Title: Epha7, Ephrin type-A receptor 7 in Rattus norvegicus

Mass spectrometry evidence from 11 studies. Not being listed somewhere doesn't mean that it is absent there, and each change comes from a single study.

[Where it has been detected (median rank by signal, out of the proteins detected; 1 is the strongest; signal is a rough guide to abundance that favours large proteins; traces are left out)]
  cerebellum molecular layer: #2000 of 5100 (1 study)
  hippocampus: #2600 of 8000 (3 studies, 2200 to 2700)
  brain: #2400 of 5500 (2 studies, 1500 to 3300)
  lateral septum: #2300 of 3800 (1 study)
  cerebellar white matter: #2800 of 4900 (1 study)
  nucleus accumbens: #3300 of 5900 (2 studies, 2900 to 3700)
  medial prefrontal cortex: #3000 of 4500 (1 study)
  primitive heart tube: #4000 of 7100 (1 study)
  frontal cortex: #3900 of 6700 (1 study)
  heart primordium: #4700 of 7200 (1 study)
  INS-1E cells: #6300 of 10000 (1 study)

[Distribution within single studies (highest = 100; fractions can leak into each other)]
  fractions of INS-1E cells: nucleus 100, membranes 34, whole 27

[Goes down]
  NHE6 knockout vs wild type [hippocampus of 8.5-month-old male rats]: 1.4-fold (n=7)

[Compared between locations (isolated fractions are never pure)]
  nucleus vs total lysate [Rattus norvegicus INS-1E cells]: 3.5-fold higher (n=3)